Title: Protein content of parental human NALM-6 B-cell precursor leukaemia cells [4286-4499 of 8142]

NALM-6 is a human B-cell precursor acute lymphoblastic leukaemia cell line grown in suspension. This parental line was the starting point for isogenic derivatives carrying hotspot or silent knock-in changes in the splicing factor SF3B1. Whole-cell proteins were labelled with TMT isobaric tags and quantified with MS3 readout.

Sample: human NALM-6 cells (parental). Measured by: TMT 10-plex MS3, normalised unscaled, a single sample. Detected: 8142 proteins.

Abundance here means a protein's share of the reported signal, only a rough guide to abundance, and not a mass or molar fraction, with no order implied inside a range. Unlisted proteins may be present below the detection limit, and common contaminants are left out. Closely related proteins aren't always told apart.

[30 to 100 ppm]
AACS (Acetoacetyl-CoA synthetase) [Q86V21]; AC092647.5 [GENCDS_ENST00000426595.1]; ACBD7 (Acyl-CoA-binding domain-containing protein 7) [Q8N6N7]; ACOT13 (Acyl-coenzyme A thioesterase 13) [Q9NPJ3]; ACTR6 (Actin-related protein 6) [Q9GZN1]; ADAT2 (tRNA-specific adenosine deaminase 2) [Q7Z6V5]; AEBP1 (Adipocyte enhancer-binding protein 1) [Q8IUX7]; AK6 (Adenylate kinase isoenzyme 6) [Q9Y3D8]; ALG1 (Chitobiosyldiphosphodolichol beta-mannosyltransferase) [Q9BT22]; ALKBH4 (Alpha-ketoglutarate-dependent dioxygenase alkB homolog 4) [Q9NXW9]; ALMS1 (Centrosome-associated protein ALMS1) [Q8TCU4]; ANAPC2 (Anaphase-promoting complex subunit 2) [Q9UJX6]; ANKRD11 (Ankyrin repeat domain-containing protein 11) [Q6UB99].
AP1S1 (AP-1 complex subunit sigma-1A) [P61966]; AP4E1 (AP-4 complex subunit epsilon-1) [Q9UPM8]; APOBEC3F (DNA dC->dU-editing enzyme APOBEC-3F) [Q8IUX4]; ARFIP2 (Arfaptin-2) [P53365]; ARPP19 (cAMP-regulated phosphoprotein 19) [P56211]; ATP2C1 (Calcium-transporting ATPase type 2C member 1) [P98194]; ATP5F1E (ATP synthase F(1) complex subunit epsilon, mitochondrial) [P56381]; BANP (Protein BANP) [Q8N9N5]; BAP1 (Ubiquitin carboxyl-terminal hydrolase BAP1) [Q92560]; CAMKK2 (Calcium/calmodulin-dependent protein kinase kinase 2) [Q96RR4]; CAMLG (Guided entry of tail-anchored proteins factor CAMLG) [P49069]; CARD8 (Caspase recruitment domain-containing protein 8) [Q9Y2G2]; CASKIN2 (Caskin-2) [Q8WXE0].
CCDC127 (Coiled-coil domain-containing protein 127) [Q96BQ5]; CCDC77 (Coiled-coil domain-containing protein 77) [Q9BR77]; CCND3 (G1/S-specific cyclin-D3) [P30281]; CD84 (SLAM family member 5) [Q9UIB8]; CDC37L1 (Hsp90 co-chaperone Cdc37-like 1) [Q7L3B6]; CDK4 (Cyclin-dependent kinase 4) [P11802]; CENPI (Centromere protein I) [Q92674]; CEP55 (Centrosomal protein of 55 kDa) [Q53EZ4]; CLCN7 (H(+)/Cl(-) exchange transporter 7) [P51798]; CNST (Consortin) [Q6PJW8]; COMMD1 (COMM domain-containing protein 1) [Q8N668]; COMMD6 (COMM domain-containing protein 6) [Q7Z4G1]; COMMD8 (COMM domain-containing protein 8) [Q9NX08].
CROT (Peroxisomal carnitine O-octanoyltransferase) [Q9UKG9]; CSRP2 (Cysteine and glycine-rich protein 2) [Q16527]; CSTB (Cystatin-B) [P04080]; DAP (Death-associated protein 1) [P51397]; DCTD (Deoxycytidylate deaminase) [P32321]; DDX19B (ATP-dependent RNA helicase DDX19B) [Q9UMR2]; DNA2 (DNA replication ATP-dependent helicase/nuclease DNA2) [P51530]; DNAJB12 (DnaJ homolog subfamily B member 12) [Q9NXW2]; DNPH1 (5-hydroxymethyl-dUMP N-hydrolase) [O43598]; DNTTIP1 (Deoxynucleotidyltransferase terminal-interacting protein 1) [Q9H147]; DOHH (Deoxyhypusine hydroxylase) [Q9BU89]; DPH2 (2-(3-amino-3-carboxypropyl)histidine synthase subunit 2) [Q9BQC3]; DSCC1 (Sister chromatid cohesion protein DCC1) [Q9BVC3].
ELMO2 (Engulfment and cell motility protein 2) [Q96JJ3]; ELOVL1 (Very long chain fatty acid elongase 1) [Q9BW60]; ETNK1 (Ethanolamine kinase 1) [Q9HBU6]; EXO1 (Exonuclease 1) [Q9UQ84]; EXOSC6 (Exosome complex component MTR3) [Q5RKV6]; FADS1 (Acyl-CoA (8-3)-desaturase) [O60427]; FAHD1 (Oxaloacetate tautomerase FAHD1, mitochondrial) [Q6P587]; FBXO22 (F-box only protein 22) [Q8NEZ5]; FBXW11 (F-box/WD repeat-containing protein 11) [Q9UKB1]; FLCN (Folliculin) [Q8NFG4]; FOXP1 (Forkhead box protein P1) [Q9H334]; FTSJ1 (tRNA (cytidine(32)/guanosine(34)-2'-O)-methyltransferase) [Q9UET6]; FXN (Frataxin, mitochondrial) [Q16595].
GAN (Gigaxonin) [Q9H2C0]; GENCDS_ENST00000378719.6 (septin 8); GENCDS_ENST00000383045.7 (septin 5); GLT8D1 (Glycosyltransferase 8 domain-containing protein 1) [Q68CQ7]; GMPPB (Mannose-1-phosphate guanylyltransferase catalytic subunit beta) [Q9Y5P6]; GPCPD1 (Glycerophosphocholine phosphodiesterase GPCPD1) [Q9NPB8]; GPX7 (Glutathione peroxidase 7) [Q96SL4]; GTPBP2 (GTP-binding protein 2) [Q9BX10]; GUF1 (Translation factor GUF1, mitochondrial) [Q8N442]; HDAC3 (Histone deacetylase 3) [O15379]; HIVEP2 (Transcription factor HIVEP2) [P31629]; HMG20B (SWI/SNF-related matrix-associated actin-dependent regulator of chromatin subfamily E member 1-related) [Q9P0W2]; HPS4 (BLOC-3 complex member HPS4) [Q9NQG7].
HPS5 (BLOC-2 complex member HPS5) [Q9UPZ3]; HSDL1 (Inactive hydroxysteroid dehydrogenase-like protein 1) [Q3SXM5]; ICE1 (Little elongation complex subunit 1) [Q9Y2F5]; INA (Alpha-internexin) [Q16352]; IQCB1 (IQ calmodulin-binding motif-containing protein 1) [Q15051]; ISCA2 (Iron-sulfur cluster assembly 2 homolog, mitochondrial) [Q86U28]; KIAA1468 [GENCDS_ENST00000644646.1]; KIF5A (Kinesin heavy chain isoform 5A) [Q12840]; KRAS (GTPase KRas) [P01116]; L3MBTL3 (Lethal(3)malignant brain tumor-like protein 3) [Q96JM7]; LCLAT1 (Lysocardiolipin acyltransferase 1) [Q6UWP7]; LENG1 (Leukocyte receptor cluster member 1) [Q96BZ8]; LPXN (Leupaxin) [O60711].
LRCH3 (DISP complex protein LRCH3) [Q96II8]; MAGEB1 (Melanoma-associated antigen B1) [P43366]; MAGEC1 (Melanoma-associated antigen C1) [O60732]; MAP3K3 (Mitogen-activated protein kinase kinase kinase 3) [Q99759]; MAZ (Myc-associated zinc finger protein) [P56270]; MBD4 (Methyl-CpG-binding domain protein 4) [O95243]; MCFD2 (Multiple coagulation factor deficiency protein 2) [Q8NI22]; MCUR1 (Mitochondrial calcium uniporter regulator 1) [Q96AQ8]; MDP1 (Magnesium-dependent phosphatase 1) [Q86V88]; MECR (Enoyl-[acyl-carrier-protein] reductase, mitochondrial) [Q9BV79]; MIB1 (E3 ubiquitin-protein ligase MIB1) [Q86YT6]; MINK1 (Misshapen-like kinase 1) [Q8N4C8]; MIS12 (Protein MIS12 homolog) [Q9H081].
MKL2 (MKL1/myocardin like 2) [GENCDS_ENST00000571589.5]; MLLT10 (Protein AF-10) [P55197]; MON1B (Vacuolar fusion protein MON1 homolog B) [Q7L1V2]; MRGBP (MRG/MORF4L-binding protein) [Q9NV56]; MRPL10 (Large ribosomal subunit protein uL10m) [Q7Z7H8]; MRPL13 (Large ribosomal subunit protein uL13m) [Q9BYD1]; MRPL43 (Large ribosomal subunit protein mL43) [Q8N983]; MSL1 (Male-specific lethal 1 homolog) [Q68DK7]; NAGA (Alpha-N-acetylgalactosaminidase) [P17050]; NCOR1 (Nuclear receptor corepressor 1) [O75376]; NDUFAF3 (NADH dehydrogenase [ubiquinone] 1 alpha subcomplex assembly factor 3) [Q9BU61]; NDUFB8 (NADH dehydrogenase [ubiquinone] 1 beta subcomplex subunit 8, mitochondrial) [O95169]; NFKBIB (NF-kappa-B inhibitor beta) [Q15653].
NFYA (Nuclear transcription factor Y subunit alpha) [P23511]; NMRAL1 (NmrA-like family domain-containing protein 1) [Q9HBL8]; NMT2 (Glycylpeptide N-tetradecanoyltransferase 2) [O60551]; NSL1 (Kinetochore-associated protein NSL1 homolog) [Q96IY1]; NSMCE1 (Non-structural maintenance of chromosomes element 1 homolog) [Q8WV22]; ODR4 (Protein odr-4 homolog) [Q5SWX8]; OPLAH (5-oxoprolinase) [O14841]; OTUD5 (OTU domain-containing protein 5) [Q96G74]; PAIP2 (Polyadenylate-binding protein-interacting protein 2) [Q9BPZ3]; PAK4 (Serine/threonine-protein kinase PAK 4) [O96013]; PAPD4 (poly(A) RNA polymerase D4, non-canonical) [GENCDS_ENST00000423041.6]; PARP10 (Protein mono-ADP-ribosyltransferase PARP10) [Q53GL7]; PAXX (Protein PAXX) [Q9BUH6].
PDCD2L (Programmed cell death protein 2-like) [Q9BRP1]; PDCL (Phosducin-like protein) [Q13371]; PDK3 ([Pyruvate dehydrogenase (acetyl-transferring)] kinase isozyme 3, mitochondrial) [Q15120]; PFKFB2 (6-phosphofructo-2-kinase/fructose-2,6-bisphosphatase 2) [O60825]; PHF23 (PHD finger protein 23) [Q9BUL5]; PI4K2B (Phosphatidylinositol 4-kinase type 2-beta) [Q8TCG2]; PIAS1 (E3 SUMO-protein ligase PIAS1) [O75925]; PIP4K2A (Phosphatidylinositol 5-phosphate 4-kinase type-2 alpha) [P48426]; PKMYT1 (Membrane-associated tyrosine- and threonine-specific cdc2-inhibitory kinase) [Q99640]; PLBD2 (Putative phospholipase B-like 2) [Q8NHP8]; PMF1 (Polyamine-modulated factor 1) [Q6P1K2]; PNPLA2 (Patatin-like phospholipase domain-containing protein 2) [Q96AD5]; PNPLA6 (Patatin-like phospholipase domain-containing protein 6) [Q8IY17].
POLK (DNA polymerase kappa) [Q9UBT6]; PPM1H (Protein phosphatase 1H) [Q9ULR3]; PTPN7 (Tyrosine-protein phosphatase non-receptor type 7) [P35236]; PTRHD1 (Putative peptidyl-tRNA hydrolase PTRHD1) [Q6GMV3]; RAB23 (Ras-related protein Rab-23) [Q9ULC3]; RAB3D (Ras-related protein Rab-3D) [O95716]; RAD17 (Cell cycle checkpoint protein RAD17) [O75943]; RAD54L (DNA repair and recombination protein RAD54-like) [Q92698]; RAP2B (Ras-related protein Rap-2b) [P61225]; RBM3 (RNA-binding protein 3) [P98179]; REPIN1 (DNA-binding protein REPIN1) [Q9BWE0]; RIPK2 (Receptor-interacting serine/threonine-protein kinase 2) [O43353]; RLF (Zinc finger protein Rlf) [Q13129].
RPP38 (Ribonuclease P protein subunit p38) [P78345]; SCAMP2 (Secretory carrier-associated membrane protein 2) [O15127]; SEC14L2 (SEC14-like protein 2) [O76054]; SGTB (Small glutamine-rich tetratricopeptide repeat-containing protein beta) [Q96EQ0]; SIN3B (Paired amphipathic helix protein Sin3b) [O75182]; SIRT5 (NAD-dependent protein deacylase sirtuin-5, mitochondrial) [Q9NXA8]; SLAIN2 (SLAIN motif-containing protein 2) [Q9P270]; SLC25A10 (Mitochondrial dicarboxylate carrier) [Q9UBX3]; SLC25A40 (Mitochondrial glutathione transporter SLC25A40) [Q8TBP6]; SLC27A2 (Long-chain fatty acid transport protein 2) [O14975]; SNRNP48 (U11/U12 small nuclear ribonucleoprotein 48 kDa protein) [Q6IEG0]; SNX17 (Sorting nexin-17) [Q15036]; SOGA1 (suppressor of glucose, autophagy associated 1) [GENCDS_ENST00000237536.8].
SPG21 (Maspardin) [Q9NZD8]; SPN (Leukosialin) [P16150]; SQSTM1 (Sequestosome-1) [Q13501]; STIL (SCL-interrupting locus protein) [Q15468]; STOM (Stomatin) [P27105]; STX10 (Syntaxin-10) [O60499]; SUMF2 (Inactive C-alpha-formylglycine-generating enzyme 2) [Q8NBJ7]; SYF2 (Pre-mRNA-splicing factor SYF2) [O95926]; SYTL1 (Synaptotagmin-like protein 1) [Q8IYJ3]; TACO1 (Translational activator of cytochrome c oxidase 1) [Q9BSH4]; TADA3 (Transcriptional adapter 3) [O75528]; TAF5L (TAF5-like RNA polymerase II p300/CBP-associated factor-associated factor 65 kDa subunit 5L) [O75529]; TANGO6 (Transport and Golgi organization protein 6 homolog) [Q9C0B7].
TATDN2 (3'-5' RNA nuclease TATDN2) [Q93075]; TBC1D22A (TBC1 domain family member 22A) [Q8WUA7]; TCIRG1 (V-type proton ATPase 116 kDa subunit a 3) [Q13488]; TERF1 (Telomeric repeat-binding factor 1) [P54274]; TFAP4 (Transcription factor AP-4) [Q01664]; TGFB1 (Transforming growth factor beta-1 proprotein) [P01137]; TIMM8A (Mitochondrial import inner membrane translocase subunit Tim8 A) [O60220]; TLDC1 (TBC/LysM-associated domain containing 1) [GENCDS_ENST00000343629.10]; TMA7 (Translation machinery-associated protein 7) [Q9Y2S6]; TMCO1 (Calcium load-activated calcium channel) [Q9UM00]; TMEM126A (Transmembrane protein 126A) [Q9H061]; TMEM201 (Transmembrane protein 201) [Q5SNT2]; TMOD2 (Tropomodulin-2) [Q9NZR1].
TOMM20 (Mitochondrial import receptor subunit TOM20 homolog) [Q15388]; TPRKB (EKC/KEOPS complex subunit TPRKB) [Q9Y3C4]; TRNAU1AP (tRNA selenocysteine 1-associated protein 1) [Q9NX07]; TSEN34 (tRNA-splicing endonuclease subunit Sen34) [Q9BSV6]; TSPAN14 (Tetraspanin-14) [Q8NG11]; TUBE1 (Tubulin epsilon chain) [Q9UJT0]; UBE2L6 (Ubiquitin/ISG15-conjugating enzyme E2 L6) [O14933]; UQCR10 (Cytochrome b-c1 complex subunit 9) [Q9UDW1]; UQCRH (Cytochrome b-c1 complex subunit 6, mitochondrial) [P07919]; VARS2 (Valine--tRNA ligase, mitochondrial) [Q5ST30]; VPS36 (Vacuolar protein-sorting-associated protein 36) [Q86VN1]; WASHC3 (WASH complex subunit 3) [Q9Y3C0]; WDCP (WD repeat and coiled-coil-containing protein) [Q9H6R7].
WDR47 (WD repeat-containing protein 47) [O94967]; YEATS2 (YEATS domain-containing protein 2) [Q9ULM3]; ZBTB21 (Zinc finger and BTB domain-containing protein 21) [Q9ULJ3]; ZFYVE1 (Zinc finger FYVE domain-containing protein 1) [Q9HBF4]; ZHX1 (Zinc fingers and homeoboxes protein 1) [Q9UKY1]; ZNF143 (Zinc finger protein 143) [P52747].